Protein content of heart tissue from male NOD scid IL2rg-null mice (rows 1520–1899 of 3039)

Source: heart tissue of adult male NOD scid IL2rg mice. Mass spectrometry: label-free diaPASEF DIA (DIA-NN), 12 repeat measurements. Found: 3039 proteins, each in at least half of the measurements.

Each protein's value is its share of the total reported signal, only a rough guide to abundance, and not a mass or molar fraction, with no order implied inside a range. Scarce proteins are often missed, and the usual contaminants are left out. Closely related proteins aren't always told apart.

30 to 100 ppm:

| gene name | protein |
| --- | --- |
| Aars1 | Alanine--tRNA ligase, cytoplasmic |
| Abcb7 | Iron-sulfur clusters transporter ABCB7, mitochondrial |
| Abce1 | ATP-binding cassette sub-family E member 1 |
| Abhd1 | Protein ABHD1 |
| Abhd14b | Putative protein-lysine deacylase ABHD14B |
| Abhd16a | Phosphatidylserine lipase ABHD16A |
| Ace | Angiotensin-converting enzyme |
| Acox3 | Peroxisomal acyl-coenzyme A oxidase 3 |
| Acsf2 | Medium-chain acyl-CoA ligase ACSF2, mitochondrial |
| Actbl2 | Beta-actin-like protein 2 |
| Actr1b | Beta-centractin |
| Adck1 | AarF domain-containing protein kinase 1 |
| Add3 | Gamma-adducin |
| Adhfe1 | Hydroxyacid-oxoacid transhydrogenase, mitochondrial |
| Ahcyl1 | S-adenosylhomocysteine hydrolase-like protein 1 |
| Akap12 | A-kinase anchor protein 12 |
| Akt1 | RAC-alpha serine/threonine-protein kinase |
| Alyref | THO complex subunit 4 |
| Ampd3 | AMP deaminase 3 |
| Ap2a1 | AP-2 complex subunit alpha-1 |
| Api5 | Apoptosis inhibitor 5 |
| Apmap | Adipocyte plasma membrane-associated protein |
| Apom | Apolipoprotein M |
| Appl1 | DCC-interacting protein 13-alpha |
| Arfgap1 | ADP-ribosylation factor GTPase-activating protein 1 |
| Arfgap2 | ADP-ribosylation factor GTPase-activating protein 2 |
| Arhgap1 | Rho GTPase-activating protein 1 |
| Arpc1b | Actin-related protein 2/3 complex subunit 1B |
| Atp6v1a | V-type proton ATPase catalytic subunit A |
| Atp6v1g1 | V-type proton ATPase subunit G 1 |
| Bag6 | Large proline-rich protein BAG6 |
| Bcap29 | B-cell receptor-associated protein 29 |
| Btf3 | Transcription factor BTF3 |
| Cab39 | Calcium-binding protein 39 |
| Card19 | Caspase recruitment domain-containing protein 19 |
| Carhsp1 | Calcium-regulated heat stable protein 1 |
| Cbx3 | Chromobox protein homolog 3 |
| Ccdc51 | Mitochondrial potassium channel |
| Ccn2 | CCN family member 2 |
| Cd34 | Hematopoietic progenitor cell antigen CD34 |
| Cd38 | ADP-ribosyl cyclase/cyclic ADP-ribose hydrolase 1 |
| Cdipt | CDP-diacylglycerol--inositol 3-phosphatidyltransferase |
| Cdnf | Cerebral dopamine neurotrophic factor |
| Cds2 | Phosphatidate cytidylyltransferase 2 |
| Chchd4 | Mitochondrial intermembrane space import and assembly protein 40 |
| Chchd6 | MICOS complex subunit Mic25 |
| Chmp4b | Charged multivesicular body protein 4b |
| Chp1 | Calcineurin B homologous protein 1 |
| Clic5 | Chloride intracellular channel protein 5 |
| Cmas | N-acylneuraminate cytidylyltransferase |
| Cnn2 | Calponin-2 |
| Cnn3 | Calponin-3 |
| Cnpy2 | Protein canopy homolog 2 |
| Cobll1 | Cordon-bleu protein-like 1 |
| Col15a1 | Collagen alpha-1(XV) chain |
| Col6a2 | Collagen alpha-2(VI) chain |
| Copb1 | Coatomer subunit beta |
| Copg2 | Coatomer subunit gamma-2 |
| Cops2 | COP9 signalosome complex subunit 2 |
| Cops6 | COP9 signalosome complex subunit 6 |
| Cops7a | COP9 signalosome complex subunit 7a |
| Cox19 | Cytochrome c oxidase assembly protein COX19 |
| Cpn2 | Carboxypeptidase N subunit 2 |
| Cpne1 | Copine-1 |
| Creld1 | Protein disulfide isomerase Creld1 |
| Crk | Adapter molecule crk |
| Cse1l | Exportin-2 |
| Csnk2a1 | Casein kinase II subunit alpha |
| Csnk2b | Casein kinase II subunit beta |
| Csrp2 | Cysteine and glycine-rich protein 2 |
| Ctbp1 | C-terminal-binding protein 1 |
| Ctps1 | CTP synthase 1 |
| Cttn | Src substrate cortactin |
| Cul1 | Cullin-1 |
| Cul2 | Cullin-2 |
| Cul3 | Cullin-3 |
| Cul5 | Cullin-5 |
| Cxadr | Coxsackievirus and adenovirus receptor homolog |
| Cyrib | CYFIP-related Rac1 interactor B |
| Dars2 | Aspartate--tRNA ligase, mitochondrial |
| Dbnl | Drebrin-like protein |
| Dcakd | Dephospho-CoA kinase domain-containing protein |
| Ddx19a | ATP-dependent RNA helicase DDX19A |
| Dguok | Deoxyguanosine kinase, mitochondrial |
| Dhrs7 | Dehydrogenase/reductase SDR family member 7 |
| Dlg1 | Disks large homolog 1 |
| Dmac2l | ATP synthase subunit s, mitochondrial |
| Ears2 | Nondiscriminating glutamyl-tRNA synthetase EARS2, mitochondrial |
| Echdc1 | Ethylmalonyl-CoA decarboxylase |
| Ecpas | Proteasome adapter and scaffold protein ECM29 |
| Efhd2 | EF-hand domain-containing protein D2 |
| Eif1 | Eukaryotic translation initiation factor 1 |
| Eif2s2 | Eukaryotic translation initiation factor 2 subunit 2 |
| Eif3d | Eukaryotic translation initiation factor 3 subunit D |
| Eif3f | Eukaryotic translation initiation factor 3 subunit F |
| Eif3g | Eukaryotic translation initiation factor 3 subunit G |
| Eif3h | Eukaryotic translation initiation factor 3 subunit H |
| Eif3i | Eukaryotic translation initiation factor 3 subunit I |
| Eif3k | Eukaryotic translation initiation factor 3 subunit K |
| Eif3l | Eukaryotic translation initiation factor 3 subunit L |
| Eif3m | Eukaryotic translation initiation factor 3 subunit M |
| Eif4b | Eukaryotic translation initiation factor 4B |
| Eif4g2 | Eukaryotic translation initiation factor 4 gamma 2 |
| Emc2 | ER membrane protein complex subunit 2 |
| Emc4 | ER membrane protein complex subunit 4 |
| Emd | Emerin |
| Entpd1 | Ectonucleoside triphosphate diphosphohydrolase 1 |
| Epb41 | Protein 4.1 |
| Epb42 | Protein 4.2 |
| Erp44 | Endoplasmic reticulum resident protein 44 |
| Esam | Endothelial cell-selective adhesion molecule |
| F11r | Junctional adhesion molecule A |
| Fars2 | Phenylalanine--tRNA ligase, mitochondrial |
| Fbln1 | Fibulin-1 |
| Fdx2 | Ferredoxin-2, mitochondrial |
| Fdxr | NADPH:adrenodoxin oxidoreductase, mitochondrial |
| Flad1 | FAD synthase |
| Flnb | Filamin-B |
| Flot1 | Flotillin-1 |
| Fmo1 | Flavin-containing monooxygenase 1 |
| Fmo2 | Dimethylaniline monooxygenase [N-oxide-forming] 2 |
| Fn3k | Fructosamine-3-kinase |
| Fn3krp | Ketosamine-3-kinase |
| Fscn1 | Fascin |
| Fus | RNA-binding protein FUS |
| Fyco1 | FYVE and coiled-coil domain-containing protein 1 |
| Galk1 | Galactokinase |
| Ganab | Neutral alpha-glucosidase AB |
| Gbp2 | Guanylate-binding protein 2 |
| Gclm | Glutamate--cysteine ligase regulatory subunit |
| Get4 | Golgi to ER traffic protein 4 homolog |
| Gfm2 | Ribosome-releasing factor 2, mitochondrial |
| Gls | Glutaminase kidney isoform, mitochondrial |
| Gmfb | Glia maturation factor beta |
| Gnao1 | Guanine nucleotide-binding protein G(o) subunit alpha |
| Gnaq | Guanine nucleotide-binding protein G(q) subunit alpha |
| Grcc10 | Protein C10 |
| Gspt1 | Eukaryotic peptide chain release factor GTP-binding subunit ERF3A |
| Gss | Glutathione synthetase |
| Gsta3 | Glutathione S-transferase A3 |
| H1-5 | Histone H1.5 |
| H2-D1 | H-2 class I histocompatibility antigen, D-B alpha chain |
| H2-K1 | H-2 class I histocompatibility antigen, K-D alpha chain |
| H2ac4 | Histone H2A type 1-B |
| Hacd1 | Very-long-chain (3R)-3-hydroxyacyl-CoA dehydratase 1 |
| Hddc3 | Guanosine-3',5'-bis(diphosphate) 3'-pyrophosphohydrolase MESH1 |
| Hmbs | Porphobilinogen deaminase |
| Hmgb2 | High mobility group protein B2 |
| Hmox2 | Heme oxygenase 2 |
| Hscb | Iron-sulfur cluster co-chaperone protein HscB |
| Hsd17b11 | Estradiol 17-beta-dehydrogenase 11 |
| Hsdl1 | Inactive hydroxysteroid dehydrogenase-like protein 1 |
| Hspa12b | Heat shock 70 kDa protein 12B |
| Hspa2 | Heat shock-related 70 kDa protein 2 |
| Huwe1 | E3 ubiquitin-protein ligase HUWE1 |
| Ide | Insulin-degrading enzyme |
| Igbp1 | Immunoglobulin-binding protein 1 |
| Ipo7 | Importin-7 |
| Irgm1 | Immunity-related GTPase family M protein 1 |
| Isca1 | Iron-sulfur cluster assembly 1 homolog, mitochondrial |
| Itga6 | Integrin alpha-6 |
| Ivns1abp | Influenza virus NS1A-binding protein homolog |
| Kctd12 | BTB/POZ domain-containing protein KCTD12 |
| Khsrp | Far upstream element-binding protein 2 |
| Klkb1 | Plasma kallikrein |
| Kpna4 | Importin subunit alpha-3 |
| Lancl1 | Glutathione S-transferase LANCL1 |
| Lcp1 | Plastin-2 |
| Lemd2 | LEM domain-containing protein 2 |
| Lgals9 | Galectin-9 |
| Lgalsl | Galectin-related protein |
| Lin7c | Protein lin-7 homolog C |
| Lpp | Lipoma-preferred partner homolog |
| Lrpap1 | Alpha-2-macroglobulin receptor-associated protein |
| Lrrc59 | Leucine-rich repeat-containing protein 59 |
| Lsm12 | Protein LSM12 |
| Lsm2 | U6 snRNA-associated Sm-like protein LSm2 |
| Lyrm4 | LYR motif-containing protein 4 |
| Lyrm7 | Complex III assembly factor LYRM7 |
| Maip1 | m-AAA protease-interacting protein 1, mitochondrial |
| Map7d1 | MAP7 domain-containing protein 1 |
| Mapk14 | Mitogen-activated protein kinase 14 |
| Mapk9 | Mitogen-activated protein kinase 9 |
| Mapkapk2 | MAP kinase-activated protein kinase 2 |
| Mapre3 | Microtubule-associated protein RP/EB family member 3 |
| Mars1 | Methionine--tRNA ligase, cytoplasmic |
| Mat2b | Methionine adenosyltransferase 2 subunit beta |
| Mbl2 | Mannose-binding protein C |
| Mbnl1 | Muscleblind-like protein 1 |
| Mcam | Cell surface glycoprotein MUC18 |
| Mcts1 | Malignant T-cell-amplified sequence 1 |
| Mesd | LRP chaperone MESD |
| Metap2 | Methionine aminopeptidase 2 |
| Mfap4 | Microfibril-associated glycoprotein 4 |
| Mfge8 | Lactadherin |
| Mipep | Mitochondrial intermediate peptidase |
| Mpv17 | Mitochondrial inner membrane protein Mpv17 |
| Mrpl11 | Large ribosomal subunit protein uL11m |
| Mrpl15 | Large ribosomal subunit protein uL15m |
| Mrpl18 | Large ribosomal subunit protein uL18m |
| Mrpl21 | Large ribosomal subunit protein bL21m |
| Mrpl23 | Large ribosomal subunit protein uL23m |
| Mrpl39 | Large ribosomal subunit protein mL39 |
| Mrpl40 | Large ribosomal subunit protein mL40 |
| Mrpl43 | Large ribosomal subunit protein mL43 |
| Mrpl44 | Large ribosomal subunit protein mL44 |
| Mrpl46 | Large ribosomal subunit protein mL46 |
| Mrpl47 | Large ribosomal subunit protein uL29m |
| Mrps22 | Small ribosomal subunit protein mS22 |
| Mrps24 | Small ribosomal subunit protein uS3m |
| Mrps31 | Small ribosomal subunit protein mS31 |
| Mrps6 | Small ribosomal subunit protein bS6m |
| Mrps7 | Small ribosomal subunit protein uS7m |
| Msi2 | RNA-binding protein Musashi homolog 2 |
| Mtap | S-methyl-5'-thioadenosine phosphorylase |
| Mterf2 | Transcription termination factor 2, mitochondrial |
| Mtfr1l | Mitochondrial fission regulator 1-like |
| Mtif2 | Translation initiation factor IF-2, mitochondrial |
| Mtm1 | Myotubularin |
| Mustn1 | Musculoskeletal embryonic nuclear protein 1 |
| Mvp | Major vault protein |
| Myh11 | Myosin-11 |
| Myot | Myotilin |
| Nadk2 | NAD kinase 2, mitochondrial |
| Nap1l1 | Nucleosome assembly protein 1-like 1 |
| Ndrg1 | Protein NDRG1 |
| Ndufaf1 | Complex I intermediate-associated protein 30, mitochondrial |
| Ndufaf5 | Arginine-hydroxylase NDUFAF5, mitochondrial |
| Nexn | Nexilin |
| Nherf1 | Na(+)/H(+) exchange regulatory cofactor NHE-RF1 |
| Nubpl | Iron-sulfur cluster transfer protein NUBPL |
| Nudcd2 | NudC domain-containing protein 2 |
| Nup93 | Nuclear pore complex protein Nup93 |
| Ogn | Mimecan |
| Ogt | UDP-N-acetylglucosamine--peptide N-acetylglucosaminyltransferase 110 kDa subunit |
| Osbpl1a | Oxysterol-binding protein-related protein 1 |
| Pabpc1 | Polyadenylate-binding protein 1 |
| Pak2 | Serine/threonine-protein kinase PAK 2 |
| Pakap | PALM2-AKAP2 fusion protein |
| Pals2 | Protein PALS2 |
| Pank4 | 4'-phosphopantetheine phosphatase |
| Parva | Alpha-parvin |
| Pcyox1 | Prenylcysteine oxidase 1 |
| Pdcd10 | Programmed cell death protein 10 |
| Pde12 | 2',5'-phosphodiesterase 12 |
| Pdlim7 | PDZ and LIM domain protein 7 |
| Pepd | Xaa-Pro dipeptidase |
| Pex19 | Peroxisomal biogenesis factor 19 |
| Pfdn5 | Prefoldin subunit 5 |
| Pfkfb2 | 6-phosphofructo-2-kinase/fructose-2,6-bisphosphatase 2 |
| Picalm | Phosphatidylinositol-binding clathrin assembly protein |
| Pkig | cAMP-dependent protein kinase inhibitor gamma |
| Plcd1 | 1-phosphatidylinositol 4,5-bisphosphate phosphodiesterase delta-1 |
| Plin5 | Perilipin-5 |
| Plpp3 | Phospholipid phosphatase 3 |
| Plxnb2 | Plexin-B2 |
| Poldip2 | Polymerase delta-interacting protein 2 |
| Pon3 | Serum paraoxonase/lactonase 3 |
| Ppcs | Phosphopantothenate--cysteine ligase |
| Ppme1 | Protein phosphatase methylesterase 1 |
| Ppp2r5c | Serine/threonine-protein phosphatase 2A 56 kDa regulatory subunit gamma isoform |
| Pptc7 | Protein phosphatase PTC7 homolog |
| Prdx4 | Peroxiredoxin-4 |
| Preb | Guanine nucleotide-exchange factor SEC12 |
| Prkaa2 | 5'-AMP-activated protein kinase catalytic subunit alpha-2 |
| Prkcsh | Glucosidase 2 subunit beta |
| Prps1 | Ribose-phosphate pyrophosphokinase 1 |
| Prune1 | Exopolyphosphatase PRUNE1 |
| Prxl2a | Peroxiredoxin-like 2A |
| Psmd9 | 26S proteasome non-ATPase regulatory subunit 9 |
| Ptbp1 | Polypyrimidine tract-binding protein 1 |
| Ptgds | Prostaglandin-H2 D-isomerase |
| Ptgr1 | Prostaglandin reductase 1 |
| Ptms | Parathymosin |
| Pts | 6-pyruvoyl tetrahydrobiopterin synthase |
| Purb | Transcriptional regulator protein Pur-beta |
| Pxmp2 | Peroxisomal membrane protein 2 |
| Q6PIU9 | Uncharacterized protein FLJ45252 homolog |
| Q8WUR0 | Protein C19orf12 homolog |
| Qars1 | Glutamine--tRNA ligase |
| Rab11fip5 | Rab11 family-interacting protein 5 |
| Rab9a | Ras-related protein Rab-9A |
| Rabgap1 | Rab GTPase-activating protein 1 |
| Rabggta | Geranylgeranyl transferase type-2 subunit alpha |
| Rbbp9 | Serine hydrolase RBBP9 |
| Rbm3 | RNA-binding protein 3 |
| Rbx1 | E3 ubiquitin-protein ligase RBX1 |
| Rcsd1 | CapZ-interacting protein |
| Rdh14 | Retinol dehydrogenase 14 |
| Rexo2 | Oligoribonuclease, mitochondrial |
| Rhog | Rho-related GTP-binding protein RhoG |
| Rida | 2-iminobutanoate/2-iminopropanoate deaminase |
| Rmdn3 | Regulator of microtubule dynamics protein 3 |
| Rnf114 | E3 ubiquitin-protein ligase RNF114 |
| Rnpep | Aminopeptidase B |
| Rpl3 | Large ribosomal subunit protein uL3 |
| Rpl34 | Large ribosomal subunit protein eL34 |
| Rpl37a | Large ribosomal subunit protein eL43 |
| Rpl38 | Large ribosomal subunit protein eL38 |
| Rras | Ras-related protein R-Ras |
| S100a9 | Protein S100-A9 |
| Sae1 | SUMO-activating enzyme subunit 1 |
| Sars1 | Serine--tRNA ligase, cytoplasmic |
| Scamp1 | Secretory carrier-associated membrane protein 1 |
| Scamp3 | Secretory carrier-associated membrane protein 3 |
| Sco2 | Protein SCO2 homolog, mitochondrial |
| Sdhaf1 | Succinate dehydrogenase assembly factor 1, mitochondrial |
| Sec23a | Protein transport protein Sec23A |
| Sec31a | Protein transport protein Sec31A |
| Selenof | Selenoprotein F |
| Septin11 | Septin-11 |
| Serhl | Serine hydrolase-like protein |
| Serpina3n | Serine protease inhibitor A3N |
| Serpinb1a | Leukocyte elastase inhibitor A |
| Serpind1 | Heparin cofactor 2 |
| Sh3bgrl3 | SH3 domain-binding glutamic acid-rich-like protein 3 |
| Sh3glb2 | Endophilin-B2 |
| Slc25a34 | Solute carrier family 25 member 34 |
| Slc25a42 | Mitochondrial coenzyme A transporter SLC25A42 |
| Slc25a51 | Mitochondrial nicotinamide adenine dinucleotide transporter SLC25A51 |
| Slirp | SRA stem-loop-interacting RNA-binding protein, mitochondrial |
| Slk | STE20-like serine/threonine-protein kinase |
| Sms | Spermine synthase |
| Smtn | Smoothelin |
| Sncg | Gamma-synuclein |
| Snx3 | Sorting nexin-3 |
| Spg7 | Mitochondrial inner membrane m-AAA protease component paraplegin |
| Spryd4 | SPRY domain-containing protein 4 |
| Srm | Spermidine synthase |
| Srp68 | Signal recognition particle subunit SRP68 |
| Srprb | Signal recognition particle receptor subunit beta |
| Ssr4 | Translocon-associated protein subunit delta |
| Stat3 | Signal transducer and activator of transcription 3 |
| Steap3 | Metalloreductase STEAP3 |
| Stk24 | Serine/threonine-protein kinase 24 |
| Stk39 | STE20/SPS1-related proline-alanine-rich protein kinase |
| Strap | Serine-threonine kinase receptor-associated protein |
| Strn3 | Striatin-3 |
| Stt3a | Dolichyl-diphosphooligosaccharide--protein glycosyltransferase subunit STT3A |
| Sugt1 | Protein SGT1 homolog |
| Supv3l1 | ATP-dependent RNA helicase SUPV3L1, mitochondrial |
| Surf1 | Surfeit locus protein 1 |
| Synj2bp | Synaptojanin-2-binding protein |
| Tacc2 | Transforming acidic coiled-coil-containing protein 2 |
| Tardbp | TAR DNA-binding protein 43 |
| Tars1 | Threonine--tRNA ligase 1, cytoplasmic |
| Tecrl | Trans-2,3-enoyl-CoA reductase-like |
| Timm10b | Mitochondrial import inner membrane translocase subunit Tim10 B |
| Tln2 | Talin-2 |
| Tm9sf3 | Transmembrane 9 superfamily member 3 |
| Tma7 | Translation machinery-associated protein 7 |
| Tmx2 | Thioredoxin-related transmembrane protein 2 |
| Tnpo1 | Transportin-1 |
| Tollip | Toll-interacting protein |
| Tomm7 | Mitochondrial import receptor subunit TOM7 homolog |
| Trabd | TraB domain-containing protein |
| Trim54 | Tripartite motif-containing protein 54 |
| Trim55 | Tripartite motif-containing 55 |
| Tubb3 | Tubulin beta-3 chain |
| Tubb6 | Tubulin beta-6 chain |
| Twf2 | Twinfilin-2 |
| Txn2 | Thioredoxin, mitochondrial |
| Uba3 | NEDD8-activating enzyme E1 catalytic subunit |
| Ubap2l | Ubiquitin-associated protein 2-like |
| Ube2f | NEDD8-conjugating enzyme UBE2F |
| Ubqln1 | Ubiquilin-1 |
| Uqcc3 | Ubiquinol-cytochrome-c reductase complex assembly factor 3 |
| Urod | Uroporphyrinogen decarboxylase |
| Usp15 | Ubiquitin carboxyl-terminal hydrolase 15 |
| Usp9x | Ubiquitin carboxyl-terminal hydrolase 9X |
| Vamp5 | Vesicle-associated membrane protein 5 |
| Vamp8 | Vesicle-associated membrane protein 8 |
| Vps37c | Vacuolar protein sorting-associated protein 37C |
| Wbp2 | WW domain-binding protein 2 |
| Wdfy1 | WD repeat and FYVE domain-containing protein 1 |
| Xpo1 | Exportin-1 |
| Yars1 | Tyrosine--tRNA ligase, cytoplasmic |
| Yes1 | Tyrosine-protein kinase Yes |
| Ykt6 | Synaptobrevin homolog YKT6 |
| Ythdf3 | YTH domain-containing family protein 3 |